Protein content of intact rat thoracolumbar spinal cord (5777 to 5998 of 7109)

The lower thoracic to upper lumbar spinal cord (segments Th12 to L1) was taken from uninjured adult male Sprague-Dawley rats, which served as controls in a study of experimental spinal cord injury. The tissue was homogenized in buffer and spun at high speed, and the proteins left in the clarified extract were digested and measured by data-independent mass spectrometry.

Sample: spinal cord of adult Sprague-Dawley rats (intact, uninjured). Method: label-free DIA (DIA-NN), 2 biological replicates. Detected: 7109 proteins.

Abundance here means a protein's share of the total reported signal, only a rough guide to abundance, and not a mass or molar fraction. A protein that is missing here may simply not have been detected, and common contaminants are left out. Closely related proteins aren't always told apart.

Gene name	Accession	Description	Abundance (ppm)
Alox5	P12527	Polyunsaturated fatty acid 5-lipoxygenase	8.6
Mmp13	P23097	Collagenase 3	8.5
Ralgps1	A0A8I5ZUI1	Ras-specific guanine nucleotide-releasing factor RalGPS1	8.5
Tmprss5	F1LSP0	Transmembrane protease serine 5	8.5
Snrnp27	D3ZR17	U4/U6.U5 small nuclear ribonucleoprotein 27 kDa protein	8.5
Tcirg1	A0A8I5ZND3	V-type proton ATPase subunit a	8.5
Pex1	D3ZZB2	Peroxisomal ATPase PEX1	8.5
Dab2	O88797	Disabled homolog 2	8.5
Ltn1	F1M9Q3	E3 ubiquitin-protein ligase listerin	8.5
Sst	P60042	Somatostatin	8.5
Pak4	B5DF62	non-specific serine/threonine protein kinase	8.5
Asic1	P55926	Acid-sensing ion channel 1	8.5
Slc45a1	A0A0G2QC36	Proton-associated sugar transporter A	8.5
Slc38a1	Q9JM15	Sodium-coupled neutral amino acid symporter 1	8.5
Triobp	A0A0G2K6B2	TRIO and F-actin binding protein	8.4
Mdga2	A0A8I6AD32	MAM domain-containing glycosylphosphatidylinositol anchor protein 2	8.4
Ptprf	Q64604	Receptor-type tyrosine-protein phosphatase F	8.4
Otud7a	D4ABZ4	ubiquitinyl hydrolase 1	8.4
Ntrk3	Q03351	NT-3 growth factor receptor	8.4
Celsr2	G3V8P3	Cadherin EGF LAG seven-pass G-type receptor 2	8.4
Tmem160	D3ZZU4	Transmembrane protein 160	8.4
Akt1s1	A0A8I5ZRQ9	AKT1 substrate 1	8.4
Ephb6	P0C0K7	Ephrin type-B receptor 6	8.3
Lix1l	Q5PQQ7	LIX1-like protein	8.3
Plxnc1	A0A8I5ZKT8	Plexin-C1	8.3
Akt2	F7EKK8	non-specific serine/threonine protein kinase	8.3
Coch	A0A8I5ZPB6	Cochlin	8.3
Scel	A0A0G2K292	Sciellin	8.3
Ank3	A0A8I6A9I9	Ankyrin 3	8.3
C2cd4c	D3ZLU0	C2 calcium-dependent domain-containing protein 4C	8.3
Fbxw17	D3Z9G1	F-box and WD-40 domain protein 17	8.3
Tmem59	D3ZTP3	Transmembrane protein 59	8.3
Dpyd	O89000	Dihydropyrimidine dehydrogenase [NADP(+)]	8.3
Crebbp	Q6JHU9	Histone lysine acetyltransferase CREBBP	8.2
Cyth4	A0A0G2K0A0	Cytohesin 4	8.2
Rnf213	A0A8I6AKP6	E3 ubiquitin-protein ligase RNF213	8.2
Ldb1	A0A0G2JVQ2	LIM domain binding 1	8.2
Pnkd	M0RBK9	PNKD metallo-beta-lactamase domain containing	8.2
Hemgn	Q6AZ54	Hemogen	8.2
Plxna3	D3ZPX4	Plexin-A3	8.2
Chka	Q01134	Choline kinase alpha	8.2
Sqle	P52020	Squalene monooxygenase	8.2
Nanp	Q5M969	N-acylneuraminate-9-phosphatase	8.2
Lgals5	P47967	Galectin-5	8.1
Atxn3	O35815	Ataxin-3	8.1
Ccm2	A0A0G2JZF5	CCM2 scaffold protein	8.1
Cyp20a1	A0A8I6A981	Cytochrome P450, family 20, subfamily a, polypeptide 1	8.1
Mfn1	Q8R4Z9	Mitofusin-1	8.1
Tecpr2	D4A6U4	Tectonin beta-propeller repeat containing 2	8
Brd3	D3ZWU1	Bromodomain containing 3	8
Ccdc90b	Q4V897	Coiled-coil domain-containing protein 90B, mitochondrial	8
Celf2	A0A8I5ZWW9	CUGBP, Elav-like family member 2	8
Adcy5	Q04400	Adenylate cyclase type 5	8
Lrrc8d	Q5U308	Volume-regulated anion channel subunit LRRC8D	8
Ccz1	A0A140UHX9	CCZ1 homolog, vacuolar protein trafficking and biogenesis associated	8
Uaca	A0A0G2JT68	Uveal autoantigen with coiled-coil domains and ankyrin repeats	8
C1r	B5DEH7	Complement C1r subcomponent	8
Rnf170	A0A8I5Y6F4	E3 ubiquitin-protein ligase RNF170	8
Psmg2	A0A8I5ZQU8	Proteasome assembly chaperone 2	7.9
Adck1	A0A8I5Y874	AarF domain-containing protein kinase 1	7.9
Myrip	Q7TNY7	Rab effector MyRIP	7.9
Fam3c	Q810F4	Protein FAM3C	7.9
Zfp428	A0A0G2K1B1	Zinc finger protein 428	7.9
Ergic3	A0A8I5ZPQ1	Endoplasmic reticulum-Golgi intermediate compartment protein	7.9
Zfp385a	A0A0G2K3Y0	Zinc finger protein 385A	7.9
Lamp2	P17046	Lysosome-associated membrane glycoprotein 2	7.9
Cd1d	Q63493	Antigen-presenting glycoprotein CD1d	7.9
Irf2bp2	A0A8I5ZR43	Interferon regulatory factor 2 binding protein 2	7.8
Col6a6	A0A8I6GLS2	Collagen type VI alpha 6 chain	7.8
Ugdh	O70199	UDP-glucose 6-dehydrogenase	7.8
Frmd5	A0A8I6G8G4	FERM domain-containing protein 5	7.8
Syf2	Q4QRB2	Pre-mRNA-splicing factor SYF2	7.8
Nup54	P70582	Nuclear pore complex protein Nup54	7.8
Mbd3	A0A8I6ANN7	Methyl-CpG binding domain protein 3	7.8
Pglyrp1	Q9JLN4	Peptidoglycan recognition protein 1	7.8
Arhgef26	D4A1D2	Rho guanine nucleotide exchange factor 26	7.8
Abcg3l3	A0A8I6A653	ATP-binding cassette, subfamily G (WHITE), member 3-like 3	7.7
Fam234b	D3ZWJ9	Protein FAM234B	7.7
Nr2f2	O09018	COUP transcription factor 2	7.7
Ppp4c	Q5BJ92	Serine/threonine-protein phosphatase 4 catalytic subunit	7.7
Ca8	Q5PPN4	Carbonic anhydrase-related protein	7.7
Arhgap22	A0A0G2JTT7	Rho GTPase activating protein 22	7.7
Stk32c	D4A3D9	Serine/threonine-protein kinase 32C	7.7
Golim4	A0A0G2K571	Golgi integral membrane protein 4	7.7
Gpc5	A0A8I5ZXF3	Glypican 5	7.7
Ybx3	Q62764	Y-box-binding protein 3	7.6
Klkb1	P14272	Plasma kallikrein	7.6
Tle3	A0A8I6AEG3	TLE family member 3, transcriptional corepressor	7.6
Bbs2	Q99MH9	BBSome complex member BBS2	7.6
Abca9	A0A0G2K3S4	ATP binding cassette subfamily A member 9	7.6
Prrc2b	D3ZY45	Proline-rich coiled-coil 2B	7.6
O55006	O55006	Protein RoBo-1	7.6
Lmod1	A0A0G2K0D3	Leiomodin-1	7.6
Mob2	D3ZLX3	MOB kinase activator 2	7.6
Tmppe	A0A8I6A1H4	Transmembrane protein with metallophosphoesterase domain	7.6
Pcbp4	A0A8I5ZYH1	Poly(rC) binding protein 4	7.6
Hrgl1	A0A0G2K9Y5	Histidine-rich glycoprotein	7.6
Znf22	Q9ERU2	Zinc finger protein 22	7.6
Dnaaf9	A0A8I6AF68	Dynein axonemal assembly factor 9	7.6
Hcn3	Q9JKA8	Potassium/sodium hyperpolarization-activated cyclic nucleotide-gated channel 3	7.6
F12	D3ZTE0	Coagulation factor XII	7.5
Negr1	Q9Z0J8	Neuronal growth regulator 1	7.5
Sh3pxd2a	A0A0G2JX92	SH3 and PX domain-containing protein 2A	7.5
Thoc6	Q6AY87	THO complex subunit 6 homolog	7.5
Ephb3	A0A8I5ZVE3	Ephrin type-B receptor 3	7.5
Gatd1	M0R4Z8	Glutamine amidotransferase-like class 1 domain-containing protein 1	7.5
Bst2	Q811A2	Bone marrow stromal antigen 2	7.5
Col11a2	A0A0G2K069	Collagen alpha-2(XI) chain	7.5
Rhpn2	D4A8N7	Rhophilin-2	7.4
Gpr62	D4A2B1	G-protein coupled receptor 62	7.4
Rnf20	D3ZYQ9	E3 ubiquitin protein ligase	7.4
Clec2d11	Q0H8B9	C-type lectin domain family 2 member D11	7.4
Nuak1	D3ZQN8	non-specific serine/threonine protein kinase	7.4
Selenow	P63301	Selenoprotein W	7.4
Slc7a2	B5D5N9	Cationic amino acid transporter 2	7.4
Oxa1l	D3ZRH1	OXA1L, mitochondrial inner membrane protein	7.4
Sos2	A0A0G2JVU2	SOS Ras/Rho guanine nucleotide exchange factor 2	7.3
Ifit1bl	A0A8I6APR1	Interferon-induced protein with tetratricopeptide repeats 1B-like	7.3
Cnot3	D3ZUV9	CCR4-NOT transcription complex subunit 3	7.3
Ctag2l2	M0R3X9	L antigen family member 3	7.3
Kctd4	D3ZXL9	Potassium channel tetramerization domain containing 4	7.3
Kcnj16	P52191	Inward rectifier potassium channel 16	7.3
Uxt	Q63ZY7	Protein UXT	7.3
Lyn	Q07014	Tyrosine-protein kinase Lyn	7.3
Parva	Q9HB97	Alpha-parvin	7.3
Wdsub1	Q5FVN8	WD repeat, SAM and U-box domain-containing protein 1	7.3
Lonp2	Q3MIB4	Lon protease homolog 2, peroxisomal	7.3
Egflam	B4F785	Pikachurin	7.3
Crabp2	P51673	Cellular retinoic acid-binding protein 2	7.3
Ankfn1	A0A8I5ZLK6	Ankyrin-repeat and fibronectin type III domain containing 1	7.2
Srsf12	A0A8I6A854	Serine and arginine rich splicing factor 12	7.2
Tubgcp4	A0A8I6GK03	Gamma-tubulin complex component	7.2
Fam221a	Q4V8D7	Protein FAM221A	7.2
Rassf5	O35141	Ras association domain-containing protein 5	7.2
C3h9orf78	A0A096MJX5	Similar to human chromosome 9 open reading frame 78	7.2
Mtfp1	A6IKE5	Mitochondrial fission process protein 1	7.2
Pde8a	Q76KC6	Phosphodiesterase	7.2
Parvb	A0A0G2KB09	Parvin, beta	7.2
Ptgs1	Q63921	Prostaglandin G/H synthase 1	7.2
Iqcb1	A0A8I5ZLP5	IQ calmodulin-binding motif-containing protein 1	7.2
Ccser2	A0A8I6A5N0	Coiled-coil serine-rich protein 2	7.2
Scn9a	O08562	Sodium channel protein type 9 subunit alpha	7.2
AABR07037995.1	A0A8I5ZLG9	Phosphorylase b kinase regulatory subunit	7.2
Pus1	Q4KM92	Pseudouridylate synthase 1 homolog	7.1
Tomm5	A0A1B0GWY3	Translocase of outer mitochondrial membrane 5	7.1
Maea	Q5RKJ1	E3 ubiquitin-protein transferase MAEA	7.1
Dennd6a	D4A544	DENN domain containing 6A	7.1
Mnda	Q5U2R8	Myeloid cell nuclear differentiation antigen	7.1
Mast4	A0A8I5Y716	non-specific serine/threonine protein kinase	7.1
Lpgat1	F1LTX8	Lysophosphatidylglycerol acyltransferase 1	7.1
Mib2	Q68LP1	E3 ubiquitin-protein ligase MIB2	7.1
Mb	Q9QZ76	Myoglobin	7.1
Xpo6	G3V858	Exportin-6	7.1
Ormdl3	Q6QI25	ORM1-like protein 3	7
Smg7	A0A0U1RRU7	Nonsense-mediated mRNA decay factor	7
Atg14	D4A4K3	Beclin 1-associated autophagy-related key regulator	7
Rbm5	B2GV05	RNA-binding protein 5	7
Smarcd1	D3ZBS9	SWI/SNF related, matrix associated, actin dependent regulator of chromatin, subfamily d, member 1	7
Sptbn5	A0A0G2JY25	Spectrin, beta, non-erythrocytic 5	7
ENSRNOG00000062475	D3ZHM9	Ig-like domain-containing protein	7
Kctd10	Q7TPL3	BTB/POZ domain-containing adapter for CUL3-mediated RhoA degradation protein 3	7
Wasl	O08816	Actin nucleation-promoting factor WASL	7
Trpm4	A0A0H2UHX0	Transient receptor potential cation channel, subfamily M, member 4	6.9
Ppp1r16a	D3ZVR8	Protein phosphatase 1, regulatory subunit 16A	6.9
Tp53rka	D3ZCD7	non-specific serine/threonine protein kinase	6.9
Itgal	F1LP44	Integrin subunit alpha L	6.8
Grp	P24393	Gastrin-releasing peptide	6.8
Apbb2	A0A8I5ZYC7	Amyloid beta precursor protein binding family B member 2	6.8
Rtf1	A0A8I6AGX2	RNA polymerase-associated protein RTF1 homolog	6.8
Mad2l1bp	A6JIT6	MAD2L1 binding protein	6.8
Dennd4b	F1LTT7	DENN domain containing 4B	6.8
Pomt1	Q99PR0	Protein O-mannosyl-transferase 1	6.8
Smyd2	Q7M6Z3	N-lysine methyltransferase SMYD2	6.8
Fuca2	Q6AYS4	Plasma alpha-L-fucosidase	6.8
F9	P16296	Coagulation factor IX	6.8
Retreg3	B2GV94	Fam134c protein	6.8
Steap4	Q4V8K1	Metalloreductase STEAP4	6.7
Grk3	A0A0G2K145	G protein-coupled receptor kinase	6.7
Opcml	P32736	Opioid-binding protein/cell adhesion molecule	6.7
Stk26	A0A8I5ZV99	Serine/threonine-protein kinase 26	6.7
Tnfaip8	D4A9G3	Tumor necrosis factor alpha-induced protein 8	6.7
ENSRNOG00000066380	A0A0G2K828	Ig-like domain-containing protein	6.6
Cfap410	Q5RKG5	Cilia- and flagella-associated protein 410	6.6
Trrap	A0A8I5Y6J8	Transformation/transcription domain-associated protein	6.6
Sdhaf2	Q5RJQ7	Succinate dehydrogenase assembly factor 2, mitochondrial	6.6
Macroh2a1	Q02874	Core histone macro-H2A.1	6.6
Aga	P30919	N(4)-(Beta-N-acetylglucosaminyl)-L-asparaginase	6.6
Tsc22d2	A0A0G2K4L6	TSC22 domain family, member 2	6.6
Polr2e	B0BNE2	DNA-directed RNA polymerases I, II, and III subunit RPABC1	6.6
Lbh	A0A0G2KAD4	Protein LBH	6.6
Tnks	A0A8I5YBL7	Poly [ADP-ribose] polymerase	6.6
Itpkc	Q80ZG2	Inositol-trisphosphate 3-kinase C	6.6
Cptp	Q5XIS2	Ceramide-1-phosphate transfer protein	6.6
Ercc1	A0A8I6GI31	DNA excision repair protein ERCC-1	6.6
Usp11	Q5D006	Ubiquitin carboxyl-terminal hydrolase 11	6.6
Marchf5	F7FGS9	E3 ubiquitin-protein ligase MARCHF5	6.6
Ubap2	A0A0G2JYD1	Ubiquitin-associated protein 2	6.6
C2	A0A096MKF9	Complement C2	6.6
Zfpl1	M0RCA3	Zinc finger protein-like 1	6.6
Polr2c	F7FPK4	RNA polymerase II subunit C	6.5
Slc25a40	Q498U3	Mitochondrial glutathione transporter SLC25A40	6.5
Nprl3	A0A0G2K0K3	GATOR complex protein NPRL3	6.5
Srsf9	Q5PPI1	Serine/arginine-rich splicing factor 9	6.5
Icam1	Q00238	Intercellular adhesion molecule 1	6.5
Megf10	F1MAP4	Multiple epidermal growth factor-like domains protein 10	6.5
Grip1	P97879	Glutamate receptor-interacting protein 1	6.5
Neu1	Q99PW3	Sialidase-1	6.5
Nsun6	B1WC69	NOP2/Sun RNA methyltransferase 6	6.4
Rab34	Q5U1Y1	Ras-related protein Rab-34	6.4
Dctpp1	Q91VC0	dCTP pyrophosphatase 1	6.4
Faim2	O88407	Protein lifeguard 2	6.4
Adam15	Q9QYV0	Disintegrin and metalloproteinase domain-containing protein 15	6.4
Slc4a8	Q6RVG2	Electroneutral sodium bicarbonate exchanger 1	6.3
Pigo	A0A8I5ZR91	GPI ethanolamine phosphate transferase 3	6.3
ENSRNOG00000063707	A0A8I5Y662	Ig-like domain-containing protein	6.3
Fbln5	Q9WVH8	Fibulin-5	6.3
Tle4	A0A8I5ZSW0	TLE family member 4, transcriptional corepressor	6.3
P01836	P01836	Ig kappa chain C region, A allele	6.3
Man1a1	A0A0G2JW29	alpha-1,2-Mannosidase	6.3
ENSRNOG00000067894	F1M5J8	Ig-like domain-containing protein	6.3
Icam2	Q6AXM6	Intercellular adhesion molecule 2	6.2
Thumpd1	Q5M943	THUMP domain-containing protein 1	6.2